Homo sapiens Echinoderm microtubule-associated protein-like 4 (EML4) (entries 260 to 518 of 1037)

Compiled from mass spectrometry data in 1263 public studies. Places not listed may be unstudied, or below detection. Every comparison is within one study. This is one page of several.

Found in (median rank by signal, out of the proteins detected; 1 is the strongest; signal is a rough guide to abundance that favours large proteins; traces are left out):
- NCI-H929 cells — rank 1400 of 8500 (1 study)
- SW1710 cells — rank 760 of 2500 (1 study)
- T cells — rank 940 of 3900 (6 studies, 610 to 1300)
- RKO cells — rank 1100 of 5200 (9 studies, middle half 940 to 1300)
- CFPAC-1 cells — rank 710 of 2200 (2 studies, 530 to 890)
- embryonic stem cells — rank 1300 of 7100 (6 studies, 430 to 1700)
- jejunal enterocytes — rank 1200 of 6200 (1 study)
- epidermis — rank 750 of 2400 (2 studies, 280 to 1200)
- jejunal mucosa — rank 1200 of 6400 (1 study)
- SK-MEL-147 cells — rank 1400 of 8000 (1 study)
- HPAC cells — rank 980 of 4100 (2 studies, 860 to 1100)
- SK-N-SH cells (Homo sapiens with West Nile virus) — rank 870 of 3200 (1 study)
- valve interstitial cells — rank 1300 of 7600 (1 study)
- pancreatic tumor stroma — rank 680 of 1900 (1 study)
- esophagus — rank 1100 of 4600 (4 studies, 910 to 1300)
- cholangiocytes — rank 1300 of 7500 (1 study)
- THP-1 macrophages (Homo sapiens with Vaccinia virus) — rank 1300 of 7200 (1 study)
- NUGC-4 cells — rank 750 of 2300 (1 study)
- WI-38 cells — rank 790 of 2500 (1 study)
- UT-7 cells — rank 1200 of 5900 (1 study)
- Panc 10.05 cells — rank 1200 of 5500 (1 study)
- neutrophils — rank 870 of 3100 (4 studies, 690 to 1500)
- gingival fibroblasts (Homo sapiens with Human alphaherpesvirus 1) — rank 1100 of 5200 (1 study)
- Caki-2 cells — rank 720 of 2100 (2 studies, 590 to 860)
- Ewing sarcoma xenograft tumors (Homo sapiens with Mus musculus) — rank 1200 of 5600 (1 study)
- synovial membrane — rank 1300 of 7000 (1 study)
- ACHN cells — rank 930 of 3400 (1 study)
- kidney — rank 940 of 3600 (6 studies, 210 to 1300)
- KGN cells — rank 1000 of 4100 (3 studies, 550 to 2200)
- nasal epithelium ALI culture (Homo sapiens with Severe acute respiratory syndrome coronavirus 2) — rank 1000 of 4300 (1 study)
- pluripotent stem cells — rank 1200 of 5600 (1 study)
- C1R cells — rank 760 of 2200 (1 study)
- olfactory mucosa — rank 920 of 3300 (1 study)
- HEK293 Flp-In cells — rank 1500 of 8400 (1 study)
- kidney organoids — rank 1000 of 3800 (2 studies, 960 to 1000)
- SK-N-SH cells — rank 920 of 3300 (1 study)
- LPS141 cells — rank 1300 of 6600 (1 study)
- SK-MEL-28 cells — rank 1300 of 7000 (2 studies, 740 to 2000)
- fibroblasts (Homo sapiens with Murine respirovirus) — rank 1400 of 7300 (1 study)
- GAMG cells — rank 1300 of 7000 (2 studies, 1000 to 1700)
- cerebral organoids — rank 1200 of 5700 (8 studies, middle half 1100 to 1400)
- LS174T cells — rank 1100 of 4700 (2 studies, 870 to 1300)
- pericytes — rank 1300 of 6500 (1 study)
- primary hepatocytes — rank 1100 of 4900 (3 studies, 820 to 1300)
- A549-ACE2 cells (Homo sapiens with Severe acute respiratory syndrome-related coronavirus) — rank 1200 of 5700 (1 study)
- myotubes — rank 990 of 3700 (2 studies, 550 to 1400)
- 293T cells (Homo sapiens with Severe acute respiratory syndrome coronavirus 2) — rank 1400 of 7600 (1 study)
- ABC-1 cells — rank 940 of 3300 (1 study)
- HMy2.C1R cells — rank 1400 of 7700 (1 study)
- A549-ACE2 cells (Homo sapiens with Severe acute respiratory syndrome coronavirus 2) — rank 1200 of 5700 (3 studies, 620 to 1400)
- pancreatic stroma — rank 730 of 2000 (1 study)
- NT2-D1 cells — rank 1100 of 4800 (1 study)
- 2-cell embryo — rank 1300 of 6100 (1 study)
- H9 embryonic stem cells — rank 1100 of 4600 (1 study)
- WaGa cells (Homo sapiens with Merkel cell polyomavirus) — rank 1100 of 4200 (1 study)
- luminal progenitor cells — rank 1300 of 5800 (1 study)
- nasal epithelium ALI culture — rank 1100 of 4300 (1 study)
- blood platelets — rank 940 of 3200 (3 studies, 850 to 1700)
- KYSE-270 cells — rank 1500 of 8300 (1 study)
- Flp-In 293 cells — rank 1500 of 7700 (1 study)
- MCF7 and T47D cells — rank 1400 of 7400 (1 study)
- TEX cells — rank 1400 of 6800 (1 study)
- thyroid gland — rank 1100 of 4100 (2 studies, 710 to 1400)
- induced hepatocytes — rank 1300 of 5900 (1 study)
- OVCAR-3 cells — rank 1400 of 7300 (3 studies, 840 to 1500)
- CD8+ T cell clones — rank 900 of 2800 (1 study)
- SCC13 cells — rank 1100 of 4400 (1 study)
- OE33 cells — rank 1100 of 4600 (2 studies, 880 to 1400)
- ascending colon — rank 800 of 2300 (1 study)
- iPSC-derived podocytes — rank 980 of 3400 (1 study)
- A549-ACE2 cells — rank 1300 of 5700 (3 studies, 680 to 1400)
- OMM2.5 cells — rank 980 of 3400 (1 study)
- HEK293T cells — rank 1200 of 5400 (43 studies, middle half 980 to 1600)
- kidney cortex — rank 1200 of 4600 (2 studies, 810 to 1500)
- pericytes (Homo sapiens with Severe acute respiratory syndrome coronavirus 2) — rank 1400 of 6500 (1 study)
- PANC-1 and stellate cell co-culture — rank 800 of 2200 (1 study)
- KM12SM cells — rank 1400 of 6700 (1 study)
- SK-N-BE(2)-C cells — rank 1200 of 4700 (1 study)
- pericytes (Homo sapiens with Human immunodeficiency virus 1 with Severe acute respiratory syndrome coronavirus 2) — rank 1400 of 6500 (1 study)
- placental villi — rank 970 of 3200 (1 study)
- CD8+ T cells — rank 790 of 2100 (3 studies, 630 to 810)
- KG-1 cells — rank 1300 of 6000 (1 study)
- Huh7 cells — rank 1400 of 7000 (12 studies, middle half 1100 to 1800)
- HEK293A cells — rank 1100 of 4400 (1 study)
- iPSC-derived dopaminergic neurons — rank 1600 of 8800 (1 study)
- esophageal epithelium — rank 870 of 2500 (1 study)
- low-grade serous ovarian cancer cells — rank 1000 of 3400 (1 study)
- AC16 cells (Homo sapiens with Severe acute respiratory syndrome coronavirus 2) — rank 1100 of 4400 (1 study)
- SET-2 cells — rank 1300 of 5900 (1 study)
- skin dermal-epidermal junction — rank 530 of 920 (1 study)
- Huh-7 Lunet cells — rank 920 of 2700 (1 study)
- PeTa cells — rank 1100 of 3700 (1 study)
- BT-549 cells — rank 1400 of 5900 (4 studies, 480 to 1800)
- A2780 cells — rank 1400 of 6100 (4 studies, 1200 to 1900)
- fibroblastic foci — rank 920 of 2700 (1 study)
- placental villi (Homo sapiens with Zika virus) — rank 1000 of 3200 (1 study)
- NCI-H838 cells — rank 1000 of 3100 (1 study)
- KBM-7 cells — rank 1500 of 7500 (1 study)
- medulloblastoma tumor — rank 1600 of 8300 (1 study)
- neuroepithelial stem cells — rank 1000 of 3200 (1 study)
- neural stem cell spheroids — rank 920 of 2600 (1 study)
- iPSC-derived astrocytes — rank 1500 of 6900 (2 studies, 510 to 2500)
- DLD-1 cells — rank 1100 of 3800 (9 studies, middle half 920 to 1600)
- breast — rank 1400 of 5900 (3 studies, 840 to 2100)
- breast tumor — rank 1200 of 4100 (7 studies, 520 to 1900)
- HL-60 cells — rank 1400 of 5700 (3 studies, 1100 to 2100)
- cortical organoids — rank 1300 of 4900 (4 studies, 1000 to 1500)
- NT2 cells — rank 1400 of 6100 (2 studies)
- GSC456 glioblastoma stem cells — rank 1500 of 7000 (1 study)
- U-87 MG cells — rank 1600 of 7400 (3 studies, 1000 to 1600)
- RPMI-8226 cells — rank 1400 of 6200 (2 studies)
- MD55A3 cells — rank 1600 of 7700 (1 study)
- HEK293 cells — rank 1400 of 5700 (50 studies, middle half 1000 to 1600)
- HD-MB03 cells — rank 1200 of 4300 (2 studies, 1100 to 1300)
- 1BR3-hTERT cells — rank 1600 of 7400 (1 study)
- chorionic villi — rank 720 of 1500 (1 study)
- tumor interstitial fluid — rank 880 of 2200 (1 study)
- OVCAR-8 cells — rank 1400 of 6000 (3 studies, 1000 to 2100)
- hepatic stellate cells — rank 1500 of 6400 (1 study)
- dental pulp stem cells — rank 1200 of 4400 (1 study)
- small intestine epithelium — rank 550 of 890 (1 study)
- HaCaT cells (Homo sapiens with Human alphaherpesvirus 1) — rank 1400 of 5800 (1 study)
- Capan-2 cells — rank 910 of 2400 (3 studies, 710 to 960)
- umbilical cord blood — rank 870 of 2200 (1 study)
- CD8+ CAR-T cells — rank 1500 of 6400 (1 study)
- BxPC-3 cells — rank 1100 of 3300 (3 studies, 1100 to 1400)
- U2OS cells — rank 1300 of 5000 (19 studies, middle half 960 to 1600)
- brainstem organoids — rank 1000 of 3000 (1 study)
- gastric tumor tissue — rank 730 of 1500 (1 study)
- T-REx-293 cells — rank 1600 of 7100 (2 studies, 1300 to 1900)
- bone marrow mesenchymal stromal cells — rank 1300 of 4800 (2 studies, 1100 to 1500)
- SW1990 cells — rank 1600 of 7000 (1 study)
- liver sinusoidal endothelial cells — rank 1600 of 6800 (1 study)
- tonsil — rank 1200 of 3600 (2 studies, 830 to 1500)
- terminal ileum — rank 750 of 1500 (1 study)
- bronchial epithelial cells (Homo sapiens with Severe acute respiratory syndrome coronavirus 2) — rank 1400 of 5400 (1 study)
- HFE145 cells — rank 940 of 2400 (1 study)
- lymphoblastoid cells — rank 1200 of 3600 (2 studies, 740 to 1600)
- 92-1 cells — rank 1000 of 2900 (1 study)
- IMR-32 cells — rank 1100 of 3200 (1 study)
- ovarian clear cell carcinoma cells — rank 1500 of 6100 (1 study)
- U251 cells — rank 1400 of 5400 (3 studies, 970 to 1700)
- retinal pigment epithelium — rank 1600 of 7100 (1 study)
- 2102Ep cells — rank 1100 of 3200 (1 study)
- gastric tumor tissue immune cells — rank 790 of 1600 (1 study)
- HEL92.1.7 cells — rank 1500 of 5800 (1 study)
- LUHMES cells — rank 1300 of 4700 (2 studies, 1200 to 1500)
- blood neutrophils — rank 1200 of 3500 (10 studies, middle half 1000 to 1400)
- skeletal muscle myotubes — rank 1200 of 3400 (2 studies, 980 to 1300)
- NIH:OVCAR-3 cells — rank 1400 of 4900 (1 study)
- RH36 cells — rank 1300 of 4300 (1 study)
- KG-1a cells — rank 1500 of 6000 (1 study)
- medulloblastoma — rank 1700 of 7700 (2 studies, 1600 to 1900)
- SUM159PT cells — rank 1500 of 5600 (5 studies, 1300 to 2700)
- pancreatic cancer cells — rank 1600 of 6300 (3 studies, 730 to 2200)
- lymphoma cell lines — rank 1900 of 9100 (1 study)
- duodenum — rank 680 of 1200 (1 study)
- PL45 cells — rank 990 of 2500 (1 study)
- glioblastoma stem cells — rank 1100 of 2900 (2 studies, 820 to 1300)
- low-grade serous ovarian carcinoma cell lines — rank 1500 of 5500 (1 study)
- OCI-Ly1 cells — rank 1800 of 7900 (1 study)
- IGROV1 cells — rank 1400 of 5200 (1 study)
- MO3.13 cells — rank 830 of 1700 (3 studies, 70 to 1000)
- glioblastoma cells — rank 1600 of 6400 (5 studies, 1400 to 2100)
- proximal colon — rank 800 of 1600 (1 study)
- HCT116 cells — rank 1500 of 5300 (33 studies, middle half 1200 to 1700)
- blastocyst — rank 1500 of 5800 (1 study)
- monocyte-derived dendritic cells — rank 930 of 2100 (1 study)
- bladder cancer cell lines — rank 1400 of 4900 (1 study)
- pluripotent stem cell-derived neurons — rank 1300 of 4100 (1 study)
- GP2d cells — rank 1600 of 6200 (1 study)
- MOLT-4 cells — rank 1500 of 5600 (2 studies)
- HaCaT cells — rank 1400 of 4900 (6 studies, 790 to 1800)
- BeWo b30 cells — rank 1300 of 4000 (1 study)
- MDA-MB-231 cells — rank 1400 of 4700 (35 studies, middle half 1100 to 1700)
- meningioma — rank 960 of 2100 (1 study)
- CD34+ hematopoietic stem/progenitor cells — rank 1700 of 7000 (1 study)
- BT-20 cells — rank 1600 of 6000 (2 studies, 630 to 2600)
- RD cells (Homo sapiens with Enterovirus A71) — rank 1100 of 2600 (1 study)
- HFFF-TERT fibroblasts — rank 1700 of 6900 (2 studies, 1600 to 1800)
- SeAx cells — rank 1200 of 3500 (1 study)
- AC16 cells — rank 1700 of 6500 (2 studies, 1400 to 1900)
- bronchial epithelial cells (Homo sapiens with Severe acute respiratory syndrome-related coronavirus) — rank 1500 of 5400 (1 study)
- Expi293F cells — rank 1200 of 3400 (1 study)
- SK-BR-3 cells — rank 1600 of 5700 (2 studies, 1100 to 2000)
- ChiPS4 cells — rank 1300 of 3900 (1 study)
- SiHa cells (Homo sapiens with Human papillomavirus type 16) — rank 1300 of 3900 (1 study)
- OKF6/TERT1 cells — rank 1300 of 4100 (1 study)
- SUP-T1 cells — rank 1200 of 3100 (1 study)
- AGS cells — rank 1500 of 5300 (3 studies, 1400 to 1600)
- bronchoalveolar lavage fluid — rank 920 of 1900 (4 studies, 570 to 1200)
- SW48 cells — rank 1200 of 3400 (1 study)
- iPSC-derived cortical neurons — rank 1600 of 5500 (2 studies, 600 to 2500)
- bronchial epithelial cells — rank 1400 of 4600 (2 studies, 1400 to 1500)
- NCI-H2030 cells — rank 1600 of 5600 (2 studies, 1500 to 1700)
- HPNE cells — rank 1500 of 4900 (1 study)
- BEAS-2B cells — rank 1500 of 5100 (2 studies, 1200 to 1900)
- SEM cells — rank 1900 of 8100 (1 study)
- HFFF-TERT fibroblasts (Homo sapiens with Vaccinia virus) — rank 1800 of 6900 (2 studies, 1600 to 1900)
- RMG-1 cells — rank 1100 of 2500 (1 study)
- granulosa cells — rank 1300 of 4000 (4 studies, 780 to 1800)
- distal colon — rank 840 of 1600 (1 study)
- gastric tumor stroma — rank 840 of 1500 (1 study)
- ARPE-19 cells — rank 1700 of 6600 (2 studies, 1200 to 2200)
- colon cancer cells — rank 1700 of 6100 (1 study)
- trophectoderm stem cells — rank 1200 of 3000 (1 study)
- NALM-6 cells — rank 1900 of 8100 (1 study)
- LM2 cells — rank 1800 of 7400 (1 study)
- NUGC cells — rank 1000 of 2200 (1 study)
- ileal surface epithelium — rank 700 of 1100 (1 study)
- CHP-212 cells — rank 950 of 1900 (1 study)
- melanoma tumor — rank 1100 of 2700 (1 study)
- HBEC3-KT cells — rank 1500 of 4600 (1 study)
- Burkitt lymphoma tumor — rank 1500 of 4900 (1 study)
- cardiac fibroblasts — rank 1200 of 3200 (2 studies, 760 to 1700)
- glomerulus — rank 940 of 1800 (4 studies, 770 to 1000)
- blood serum — rank 800 of 1300 (1 study)
- RS4;11 cells — rank 1700 of 5800 (1 study)
- SKM-1 cells — rank 1700 of 6000 (1 study)
- bone marrow stromal cells — rank 1200 of 2800 (2 studies, 960 to 1400)
- TIG-3 cells — rank 1800 of 6700 (1 study)
- upper respiratory tract swabs (Homo sapiens with Severe acute respiratory syndrome coronavirus 2) — rank 770 of 1200 (1 study)
- SIG-M5 cells — rank 1700 of 5800 (1 study)
- PC-3 cells — rank 1700 of 5800 (10 studies, middle half 1300 to 2200)
- lung microvascular endothelial cells — rank 1500 of 4600 (1 study)
- THP-1 macrophages — rank 1600 of 5200 (6 studies, 610 to 2000)
- U937 cells — rank 1700 of 5800 (5 studies, 1100 to 1800)
- NB4 cells — rank 1600 of 4900 (2 studies, 1100 to 2000)
- ACH-3P cells — rank 1100 of 2600 (1 study)
- iPSC-derived midbrain dopaminergic neurons — rank 1900 of 6800 (2 studies, 1000 to 2700)
- skin — rank 1300 of 3200 (10 studies, middle half 1200 to 1500)
- tear fluid — rank 1200 of 3000 (5 studies, 890 to 1600)
- HAP1 cells — rank 1900 of 7100 (10 studies, middle half 1400 to 2300)
- patient-derived glioblastoma cells — rank 1500 of 4100 (1 study)
- NCI-H660 cells — rank 2200 of 9500 (1 study)
- oral squamous cell carcinoma tissue — rank 940 of 1700 (1 study)
- dermal microvascular endothelial cells — rank 1900 of 6700 (2 studies, 1300 to 2400)
- EA.hy926 cells — rank 2100 of 7900 (2 studies, 1900 to 2200)
- PC-3 and PC-3M cells — rank 1200 of 2600 (1 study)
- OECM-1 cells — rank 1900 of 6700 (1 study)
- lung alveoli — rank 960 of 1700 (1 study)
- OPM-2 cells — rank 2100 of 8100 (1 study)
- SKOV3-IP1 cells — rank 1900 of 6300 (1 study)
- lung airway cells — rank 900 of 1500 (1 study)
- H460 cells — rank 1900 of 6500 (1 study)
- bone marrow mesenchymal progenitor cells — rank 1400 of 3500 (1 study)
- OCI cells — rank 1300 of 2900 (1 study)
- BT-474 cells — rank 1800 of 5800 (4 studies, 1500 to 2200)
- pancreatic β-like cell spheroids — rank 1100 of 2400 (1 study)
- myoblasts (Homo sapiens with Zika virus) — rank 1400 of 3300 (1 study)
- mesenchymal stem cells — rank 1600 of 4800 (4 studies, 810 to 1800)
- hTERT RPE-1 cells — rank 2000 of 7100 (3 studies, 1000 to 2200)
- CHME3 cells — rank 1400 of 3800 (1 study)
- podocytes — rank 1200 of 2700 (2 studies, 1100 to 1300)
- WM239A cells — rank 2000 of 7200 (1 study)
- A431/CCKBR cells — rank 1400 of 3500 (1 study)
- Huh7 xenograft tumor (Homo sapiens with Mus musculus) — rank 1600 of 4400 (1 study)
- HSMM-C3 cells — rank 1500 of 4100 (1 study)
- WPMY-1 cells — rank 1300 of 3100 (1 study)